**Plasma extracellular vesicle proteins five days after versus before partial hepatectomy in human liver cancer patients with liver failure**

Patients with hepatocellular carcinoma who developed liver failure after partial liver resection gave plasma before surgery and five days after it. Extracellular vesicles were pelleted from the plasma by ultracentrifugation. Liver failure after hepatectomy is defined by bilirubin and prothrombin time that remain abnormal on the fifth day after surgery.

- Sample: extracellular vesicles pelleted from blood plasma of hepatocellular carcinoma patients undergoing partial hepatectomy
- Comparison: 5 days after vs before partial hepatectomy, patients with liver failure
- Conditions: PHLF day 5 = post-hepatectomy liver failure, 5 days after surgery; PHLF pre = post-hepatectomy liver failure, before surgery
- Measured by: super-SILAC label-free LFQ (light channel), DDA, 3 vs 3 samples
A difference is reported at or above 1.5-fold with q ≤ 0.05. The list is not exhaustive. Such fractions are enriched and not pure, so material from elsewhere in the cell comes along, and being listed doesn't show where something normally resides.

Of 1007 proteins tested, 1 was higher and none lower in “PHLF day 5” than in “PHLF pre”.

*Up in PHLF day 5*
gene_name,description,fold_change,same_direction_in
CRP,C-reactive protein,58-fold,3/3

C-reactive protein, an acute-phase protein made by hepatocytes in response to interleukin-6, is still strongly raised five days after surgery. Because simple ultracentrifugation co-pellets abundant plasma proteins, this most likely mirrors plasma levels rather than vesicle cargo.